## Protein content of the 20,000×g organelle pellet from unstimulated wild-type mouse bone marrow-derived macrophages (1 to 229 of 5043)

Macrophages were grown from the bone marrow of adult wild-type mice with M-CSF and left unstimulated. After hypotonic lysis and removal of nuclei at low speed, membranes and organelles were collected by a 20,000×g spin, giving a crude particulate fraction rather than a pure organelle preparation.

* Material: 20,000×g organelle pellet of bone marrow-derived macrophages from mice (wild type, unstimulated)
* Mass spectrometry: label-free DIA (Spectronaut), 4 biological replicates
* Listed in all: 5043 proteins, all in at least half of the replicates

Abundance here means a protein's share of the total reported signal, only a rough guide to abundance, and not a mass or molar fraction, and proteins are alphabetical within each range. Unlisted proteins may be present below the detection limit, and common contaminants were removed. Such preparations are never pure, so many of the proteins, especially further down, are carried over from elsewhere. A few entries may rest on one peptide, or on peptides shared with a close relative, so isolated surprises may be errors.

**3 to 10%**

| gene name | accession | protein | annotated in |
| --- | --- | --- | --- |
| Actb | P60710 | Actin, cytoplasmic 1 | cytoplasm and cytoskeleton |

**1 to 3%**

| gene | protein id | description | annotated in |
| --- | --- | --- | --- |
| Cfl1 | P18760 | Cofilin-1 | nucleus and cytoplasm |
| Eef1a1 | P10126 | Elongation factor 1-alpha 1 | cytoplasm and nucleus |
| Lgals3 | P16110 | Galectin-3 | cytoplasm and nucleus |
| Tuba1a | P68369 | Tubulin alpha-1A chain | cytoplasm and cytoskeleton |
| Tubb5 | P99024 | Tubulin beta-5 chain | cytoplasm and cytoskeleton |

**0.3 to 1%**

| gene name | protein id | name | annotated in |
| --- | --- | --- | --- |
| Actbl2 | Q8BFZ3 | Beta-actin-like protein 2 | cytoplasm and cytoskeleton |
| Aldoa | P05064 | Fructose-bisphosphate aldolase A | cytoplasm and myofibril |
| Anxa1 | P10107 | Annexin A1 | nucleus and cytoplasm |
| Anxa2 | P07356 | Annexin A2 | secreted and extracellular space |
| Anxa4 | P97429 | Annexin A4 | zymogen granule membrane |
| Anxa5 | P48036 | Annexin A5 |  |
| Arpc4 | P59999 | Actin-related protein 2/3 complex subunit 4 | cytoplasm and cytoskeleton |
| Atp1a1 | Q8VDN2 | Sodium/potassium-transporting ATPase subunit alpha-1 | cell membrane and basolateral cell membrane |
| Basp1 | Q91XV3 | Brain acid soluble protein 1 | cell membrane and cell projection |
| Capg | P24452 | Macrophage-capping protein | nucleus and cytoplasm |
| Coro1a | O89053 | Coronin-1A | cytoplasm and cytoskeleton |
| Eif4a1 | P60843 | Eukaryotic initiation factor 4A-I | cytoplasm and perinuclear region |
| Flna | Q8BTM8 | Filamin-A | cytoplasm and cell cortex |
| Gapdh | P16858 | Glyceraldehyde-3-phosphate dehydrogenase | cytoplasm and cytosol |
| Gnai2 | P08752 | Guanine nucleotide-binding protein G(i) subunit alpha-2 | cytoplasm and cytoskeleton |
| Gnb2 | P62880 | Guanine nucleotide-binding protein G(I)/G(S)/G(T) subunit beta-2 | cytoplasm and perinuclear region |
| H2ac4/H2ac6/H2ac7/… | C0HKE1 | Histone H2A type 1-B | nucleus and chromosome |
| H2bc14/H2bc9/H2bc18/… | P10854 | Histone H2B type 1-M | nucleus and chromosome |
| H3c1/H3c2 | P68433 | Histone H3.1 | nucleus and chromosome |
| H4c1 | P62806 | Histone H4 | nucleus and chromosome |
| Hsp90ab1 | P11499 | Heat shock protein HSP 90-beta | cytoplasm and melanosome |
| Hspa8 | P63017 | Heat shock cognate 71 kDa protein | cytoplasm and melanosome |
| Itgb2 | P11835 | Integrin beta-2 | cell membrane and membrane raft |
| Lair1 | Q8BG84 | Leukocyte-associated immunoglobulin-like receptor 1 | cell membrane |
| Lcp1 | Q61233 | Plastin-2 | cytoplasm and cytoskeleton |
| Msn | P26041 | Moesin | cell membrane and cytoplasm |
| Pkm | P52480 | Pyruvate kinase PKM | cytoplasm and nucleus |
| Plp2 | Q9R1Q7 | Proteolipid protein 2 | membrane |
| Pls3 | Q99K51 | Plastin-3 | cytoplasm |
| Prdx1 | P35700 | Peroxiredoxin-1 | cytoplasm |
| Rap1a | P62835 | Ras-related protein Rap-1A | cell membrane and cell junction |
| Rdx | P26043 | Radixin | cell membrane and cytoplasm |
| S100a4 | P07091 | Protein S100-A4 | secreted and nucleus |
| Tubb4a | Q9D6F9 | Tubulin beta-4A chain | cytoplasm and cytoskeleton |
| Tubb4b | P68372 | Tubulin beta-4B chain | cytoplasm and cytoskeleton |
| Ubb/Ubc | P0CG49 | Polyubiquitin-B | cytoplasm and nucleus |
| Vim | P20152 | Vimentin | cytoplasm and cytoskeleton |
| Ywhah | P68510 | 14-3-3 protein eta | cytoplasm |
| Ywhaz | P63101 | 14-3-3 protein zeta/delta | cytoplasm and melanosome |

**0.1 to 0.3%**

| symbol | accession | protein | annotated in |
| --- | --- | --- | --- |
| Actn1 | Q7TPR4 | Alpha-actinin-1 | cytoplasm and cytoskeleton |
| Actr2 | P61161 | Actin-related protein 2 | cytoplasm and cytoskeleton |
| Actr3 | Q99JY9 | Actin-related protein 3 | cytoplasm and cytoskeleton |
| Ak6 | Q8VCP8 | Adenylate kinase isoenzyme 6 | cytoplasm and nucleus |
| Anpep | P97449 | Aminopeptidase N | cell membrane |
| Arpc1b | Q9WV32 | Actin-related protein 2/3 complex subunit 1B | cytoplasm and cytoskeleton |
| Arpc2 | Q9CVB6 | Actin-related protein 2/3 complex subunit 2 | cytoplasm and cytoskeleton |
| Arpc3 | Q9JM76 | Actin-related protein 2/3 complex subunit 3 | cytoplasm and cytoskeleton |
| Atp1b3 | P97370 | Sodium/potassium-transporting ATPase subunit beta-3 | apical cell membrane and basolateral cell membrane |
| Calm1/Calm2/Calm3 | P0DP26 | Calmodulin-1 | cytoplasm and cytoskeleton |
| Calr | P14211 | Calreticulin | endoplasmic reticulum and cytoplasm |
| Cap1 | P40124 | Adenylyl cyclase-associated protein 1 | cell membrane |
| Capza1 | P47753 | F-actin-capping protein subunit alpha-1 | cytoplasm and cytoskeleton |
| Cct3 | P80318 | T-complex protein 1 subunit gamma | cytoplasm |
| Cct4 | P80315 | T-complex protein 1 subunit delta | cytoplasm and melanosome |
| Cct6a | P80317 | T-complex protein 1 subunit zeta | cytoplasm |
| Cct7 | P80313 | T-complex protein 1 subunit eta | cytoplasm |
| Cct8 | P42932 | T-complex protein 1 subunit theta | cytoplasm and cytoskeleton |
| Cd14 | P10810 | Monocyte differentiation antigen CD14 | cell membrane and secreted |
| Cd44 | P15379 | CD44 antigen | cell membrane and cell projection |
| Cdk18 | Q04899 | Cyclin-dependent kinase 18 |  |
| Ckb | Q04447 | Creatine kinase B-type | cytoplasm and cytosol |
| Clic1 | Q9Z1Q5 | Chloride intracellular channel protein 1 | nucleus and cytoplasm |
| Cltc | Q68FD5 | Clathrin heavy chain 1 | cytoplasmic vesicle membrane and membrane |
| Coq6 | Q8R1S0 | Ubiquinone biosynthesis monooxygenase COQ6, mitochondrial | mitochondrion and Golgi |
| Cotl1 | Q9CQI6 | Coactosin-like protein | cytoplasm and cytoskeleton |
| Cyfip1 | Q7TMB8 | Cytoplasmic FMR1-interacting protein 1 | cytoplasm and perinuclear region |
| Dab2 | P98078 | Disabled homolog 2 | cytoplasmic vesicle and clathrin-coated vesicle membrane |
| Dync1h1 | Q9JHU4 | Cytoplasmic dynein 1 heavy chain 1 | cytoplasm and cytoskeleton |
| Eef2 | P58252 | Elongation factor 2 | cytoplasm and nucleus |
| Efhd2 | Q9D8Y0 | EF-hand domain-containing protein D2 | membrane raft |
| Ehd1 | Q9WVK4 | EH domain-containing protein 1 | recycling endosome membrane and early endosome membrane |
| Emb | P21995 | Embigin | cell membrane and synapse |
| Eno1 | P17182 | Alpha-enolase | cytoplasm and cell membrane |
| Epb41l2 | O70318 | Band 4.1-like protein 2 | cytoplasm and cytoskeleton |
| Fcer1g | P20491 | High affinity immunoglobulin epsilon receptor subunit gamma | cell membrane |
| Fermt3 | Q8K1B8 | Fermitin family homolog 3 | cell projection and podosome |
| Fmnl1 | Q9JL26 | Formin-like protein 1 | cytoplasm and cell membrane |
| Gsn | P13020 | Gelsolin | cytoplasm and cytoskeleton |
| H1-3 | P43277 | Histone H1.3 | nucleus and chromosome |
| Hcls1 | P49710 | Hematopoietic lineage cell-specific protein | mitochondrion |
| Hnrnpk | P61979 | Heterogeneous nuclear ribonucleoprotein K | cytoplasm and nucleus |
| Hsp90aa1 | P07901 | Heat shock protein HSP 90-alpha | nucleus and cytoplasm |
| Hsp90b1 | P08113 | Endoplasmin | endoplasmic reticulum and sarcoplasmic reticulum lumen |
| Hspa5 | P20029 | Endoplasmic reticulum chaperone BiP | endoplasmic reticulum and melanosome |
| Iqgap1 | Q9JKF1 | Ras GTPase-activating-like protein IQGAP1 | cell membrane and nucleus |
| Irag2 | Q60664 | Inositol 1,4,5-triphosphate receptor associated 2 | cytoplasm and endoplasmic reticulum |
| Itga5 | P11688 | Integrin alpha-5 | cell membrane and cell junction |
| Itgam | P05555 | Integrin alpha-M | cell membrane and membrane raft |
| Itgb1 | P09055 | Integrin beta-1 | cell membrane and cell projection |
| Lasp1 | Q61792 | LIM and SH3 domain protein 1 | cytoplasm and cell cortex |
| Ldha | P06151 | L-lactate dehydrogenase A chain | cytoplasm |
| Lgals1 | P16045 | Galectin-1 | secreted and extracellular space |
| Lsp1 | P19973 | Lymphocyte-specific protein 1 | cell membrane |
| Lyz2 | P08905 | Lysozyme C-2 | secreted |
| Marcksl1 | P28667 | MARCKS-related protein | cytoplasm and cytoskeleton |
| Myl6 | Q60605 | Myosin light polypeptide 6 |  |
| Niban2 | Q8R1F1 | Protein Niban 2 | cytoplasm and cytosol |
| Nup85 | Q8R480 | Nuclear pore complex protein Nup85 | nucleus and nuclear pore complex |
| Pdia3 | P27773 | Protein disulfide-isomerase A3 | endoplasmic reticulum and melanosome |
| Pfn1 | P62962 | Profilin-1 | cytoplasm and cytoskeleton |
| Pla2g4a | P47713 | Cytosolic phospholipase A2 | cytoplasm and Golgi |
| Ppia | P17742 | Peptidyl-prolyl cis-trans isomerase A | cytoplasm and secreted |
| Prg2 | Q61878 | Bone marrow proteoglycan | secreted |
| Ptpn6 | P29351 | Tyrosine-protein phosphatase non-receptor type 6 | cytoplasm and nucleus |
| Ptprc | P06800 | Receptor-type tyrosine-protein phosphatase C | cell membrane and membrane raft |
| Rab11a | P62492 | Ras-related protein Rab-11A | cell membrane and endosome membrane |
| Rab5c | P35278 | Ras-related protein Rab-5C | cell membrane and early endosome membrane |
| Rab7a | P51150 | Ras-related protein Rab-7a | cytoplasmic vesicle and phagosome membrane |
| Rac2 | Q05144 | Ras-related C3 botulinum toxin substrate 2 | cytoplasm and membrane |
| Rack1 | P68040 | Small ribosomal subunit protein RACK1 | cell membrane and cytoplasm |
| Rap2a | Q80ZJ1 | Ras-related protein Rap-2a | midbody and cell projection |
| Rnh1 | Q91VI7 | Ribonuclease inhibitor | cytoplasm and nucleus |
| Rpl11 | Q9CXW4 | Large ribosomal subunit protein uL5 | nucleus and nucleolus |
| Rpl13 | P47963 | Large ribosomal subunit protein eL13 | cytoplasm |
| Rpl13a | P19253 | Large ribosomal subunit protein uL13 | cytoplasm |
| Rpl14 | Q9CR57 | Large ribosomal subunit protein eL14 | cytoplasm |
| Rpl15 | Q9CZM2 | Large ribosomal subunit protein eL15 | cytoplasm |
| Rpl17 | Q9CPR4 | Large ribosomal subunit protein uL22 | cytoplasm |
| Rpl18 | P35980 | Large ribosomal subunit protein eL18 | cytoplasm and cytosol |
| Rpl19 | P84099 | Large ribosomal subunit protein eL19 | cytoplasm |
| Rpl22 | P67984 | Large ribosomal subunit protein eL22 | cytoplasm |
| Rpl27 | P61358 | Large ribosomal subunit protein eL27 | cytoplasm and cytosol |
| Rpl27a | P14115 | Large ribosomal subunit protein uL15 | cytoplasm |
| Rpl38 | Q9JJI8 | Large ribosomal subunit protein eL38 | cytoplasm |
| Rpl4 | Q9D8E6 | Large ribosomal subunit protein uL4 | cytoplasm |
| Rpl6 | P47911 | Large ribosomal subunit protein eL6 | cytoplasm and cytosol |
| Rpl7 | P14148 | Large ribosomal subunit protein uL30 | cytoplasm |
| Rpl7a | P12970 | Large ribosomal subunit protein eL8 | cytoplasm |
| Rpl8 | P62918 | Large ribosomal subunit protein uL2 | cytoplasm |
| Rplp0 | P14869 | Large ribosomal subunit protein uL10 | nucleus and cytoplasm |
| Rplp2 | P99027 | Large ribosomal subunit protein P2 |  |
| Rps11 | P62281 | Small ribosomal subunit protein uS17 | cytoplasm and nucleus |
| Rps13 | P62301 | Small ribosomal subunit protein uS15 | cytoplasm and nucleus |
| Rps14 | P62264 | Small ribosomal subunit protein uS11 | cytoplasm and nucleus |
| Rps15a | P62245 | Small ribosomal subunit protein uS8 | cytoplasm and nucleus |
| Rps16 | P14131 | Small ribosomal subunit protein uS9 | cytoplasm and nucleus |
| Rps18 | P62270 | Small ribosomal subunit protein uS13 | cytoplasm |
| Rps2 | P25444 | Small ribosomal subunit protein uS5 | cytoplasm and nucleus |
| Rps3 | P62908 | Small ribosomal subunit protein uS3 | cytoplasm and nucleus |
| Rps3a | P97351 | Small ribosomal subunit protein eS1 | cytoplasm and nucleus |
| Rps4x | P62702 | Small ribosomal subunit protein eS4 | cytoplasm and nucleus |
| Rps6 | P62754 | Small ribosomal subunit protein eS6 | cytoplasm and nucleus |
| Rps7 | P62082 | Small ribosomal subunit protein eS7 | cytoplasm and cytoskeleton |
| Rps8 | P62242 | Small ribosomal subunit protein eS8 | cytoplasm and membrane |
| Rps9 | Q6ZWN5 | Small ribosomal subunit protein uS4 | cytoplasm and nucleus |
| Rpsa | P14206 | Small ribosomal subunit protein uS2 | cell membrane and cytoplasm |
| Rtn4 | Q99P72 | Reticulon-4 | endoplasmic reticulum and cell membrane |
| S100a6 | P14069 | Protein S100-A6 | nucleus and cytoplasm |
| Slc16a3 | P57787 | Monocarboxylate transporter 4 | cell membrane and basolateral cell membrane |
| Slc25a5 | P51881 | ADP/ATP translocase 2 | mitochondrion and membrane |
| Slc3a2 | P10852 | Amino acid transporter heavy chain SLC3A2 | apical cell membrane and cell membrane |
| Snx2 | Q9CWK8 | Sorting nexin-2 | early endosome membrane and cell projection |
| Tagln2 | Q9WVA4 | Transgelin-2 |  |
| Tln1 | P26039 | Talin-1 | cell projection and ruffle membrane |
| Tpm3 | P21107 | Tropomyosin alpha-3 chain | cytoplasm and cytoskeleton |
| Tuba4a | P68368 | Tubulin alpha-4A chain | cytoplasm and cytoskeleton |
| Tubb1 | A2AQ07 | Tubulin beta-1 chain | cytoplasm and cytoskeleton |
| Txn | P10639 | Thioredoxin | nucleus and cytoplasm |
| Vat1 | Q62465 | Synaptic vesicle membrane protein VAT-1 homolog | cytoplasm and mitochondrion |
| Wdr1 | O88342 | WD repeat-containing protein 1 | cytoplasm and cytoskeleton |
| Ywhab | Q9CQV8 | 14-3-3 protein beta/alpha | cytoplasm and melanosome |
| Ywhae | P62259 | 14-3-3 protein epsilon | nucleus and cytoplasm |
| Ywhag | P61982 | 14-3-3 protein gamma | cytoplasm and cytosol |
| Ywhaq | P68254 | 14-3-3 protein theta | cytoplasm |

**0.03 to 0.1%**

| symbol | protein id | protein | annotated in |
| --- | --- | --- | --- |
| Ahsa1 | Q8BK64 | Activator of 90 kDa heat shock protein ATPase homolog 1 | cytoplasm and cytosol |
| Alcam | Q61490 | CD166 antigen | cell membrane and cell projection |
| Anxa11 | P97384 | Annexin A11 | cytoplasm and melanosome |
| Arf3/Arf1 | P61205 | ADP-ribosylation factor 3 | Golgi and cytoplasm |
| Arhgdia | Q99PT1 | Rho GDP-dissociation inhibitor 1 | cytoplasm |
| Atp5f1a | Q03265 | ATP synthase F(1) complex subunit alpha, mitochondrial | mitochondrion and cell membrane |
| Banf1 | O54962 | Barrier-to-autointegration factor | nucleus and chromosome |
| C5ar1 | P30993 | C5a anaphylatoxin chemotactic receptor 1 | cell membrane and cytoplasmic vesicle |
| Capzb | P47757 | F-actin-capping protein subunit beta | cytoplasm and cytoskeleton |
| Cct2 | P80314 | T-complex protein 1 subunit beta | cytoplasm |
| Cd68 | P31996 | Macrosialin | endosome membrane and lysosome |
| Cd9 | P40240 | CD9 antigen | cell membrane and membrane |
| Cdc42 | P60766 | Cell division control protein 42 homolog | cell membrane and midbody |
| Clta | O08585 | Clathrin light chain A | cytoplasmic vesicle membrane and membrane |
| Ctsa | P16675 | Lysosomal protective protein | lysosome |
| Ctsb | P10605 | Cathepsin B | lysosome and melanosome |
| Ctsd | P18242 | Cathepsin D | lysosome and melanosome |
| Esd | Q9R0P3 | S-formylglutathione hydrolase | cytoplasm and cytoplasmic vesicle |
| Gnai3 | Q9DC51 | Guanine nucleotide-binding protein G(i) subunit alpha-3 | cytoplasm and cell membrane |
| Gnas | P63094 | Guanine nucleotide-binding protein G(s) subunit alpha isoforms short | cell membrane |
| Herc4 | Q6PAV2 | Probable E3 ubiquitin-protein ligase HERC4 | cytoplasm and cytosol |
| Ier5 | O89113 | Immediate early response gene 5 protein | nucleus and cytoplasm |
| Lgals8 | Q9JL15 | Galectin-8 | cytoplasmic vesicle and cytoplasm |
| Lyn | P25911 | Tyrosine-protein kinase Lyn | cell membrane and nucleus |
| Map2k1 | P31938 | Dual specificity mitogen-activated protein kinase kinase 1 | cytoplasm and cytoskeleton |
| Marcks | P26645 | Myristoylated alanine-rich C-kinase substrate | cell membrane and cytoplasm |
| Mpp1 | P70290 | 55 kDa erythrocyte membrane protein | cell membrane and cell projection |
| Mvp | Q9EQK5 | Major vault protein | cytoplasm and nucleus |
| Myh9 | Q8VDD5 | Myosin-9 | cytoplasm and cytoskeleton |
| Myl12b | Q3THE2 | Myosin regulatory light chain 12B |  |
| Myo1c | Q9WTI7 | Unconventional myosin-Ic | cytoplasm and nucleus |
| Myo1g | Q5SUA5 | Unconventional myosin-Ig | cell membrane and cell projection |
| Ncf2 | O70145 | Neutrophil cytosol factor 2 | cytoplasm |
| Pcbp1 | P60335 | Poly(rC)-binding protein 1 | nucleus and cytoplasm |
| Pcbp2 | Q61990 | Poly(rC)-binding protein 2 | nucleus and cytoplasm |
| Pdia6 | Q922R8 | Protein disulfide-isomerase A6 | endoplasmic reticulum and cell membrane |
| Pfkp | Q9WUA3 | ATP-dependent 6-phosphofructokinase, platelet type | cytoplasm |
| Picalm | Q7M6Y3 | Phosphatidylinositol-binding clathrin assembly protein | cell membrane and membrane |
| Plec | Q9QXS1 | Plectin | cytoplasm and cytoskeleton |
| Rhog | P84096 | Rho-related GTP-binding protein RhoG | cell membrane |
| Rpl10a | P53026 | Large ribosomal subunit protein uL1 | cytoplasm |
| Rpl23a | P62751 | Large ribosomal subunit protein uL23 | cytoplasm and nucleus |
| Rpl3 | P27659 | Large ribosomal subunit protein uL3 | nucleus and nucleolus |
| Rpl31 | P62900 | Large ribosomal subunit protein eL31 | cytoplasm |
| Rpl35 | Q6ZWV7 | Large ribosomal subunit protein uL29 | cytoplasm |
| Rps10 | P63325 | Small ribosomal subunit protein eS10 | cytoplasm and nucleus |
| Rps19 | Q9CZX8 | Small ribosomal subunit protein eS19 | cytoplasm and nucleus |
| S100a11 | P50543 | Protein S100-A11 | cytoplasm and nucleus |
| Sacs | Q9JLC8 | Sacsin | cytoplasm |
| Snx1 | Q9WV80 | Sorting nexin-1 | endosome membrane and Golgi |
| Stom | P54116 | Stomatin | cell membrane and cytoplasm |
| Tcp1 | P11983 | T-complex protein 1 subunit alpha | cytoplasm and cytosol |
| Tkt | P40142 | Transketolase |  |
| Tnfaip2 | Q61333 | Tumor necrosis factor alpha-induced protein 2 |  |
| Vcp | Q01853 | Transitional endoplasmic reticulum ATPase | cytoplasm and cytosol |
| Vwa5a | Q99KC8 | von Willebrand factor A domain-containing protein 5A |  |
| Wasf2 | Q8BH43 | Actin-binding protein WASF2 | cytoplasm and cytoskeleton |
| Ybx1 | P62960 | Y-box-binding protein 1 | cytoplasm and nucleus |
| Zng1 | Q8VEH6 | Zinc-regulated GTPase metalloprotein activator 1 | nucleus |

Plasma-membrane and cortical proteins such as the Na+/K+-ATPase, integrin beta-2, CD44, CD45 (Ptprc), annexins and ezrin-radixin-moesin family members rank high next to actin and tubulins. Histones are also prominent, showing that some chromatin carried over past the low-speed nuclear spin.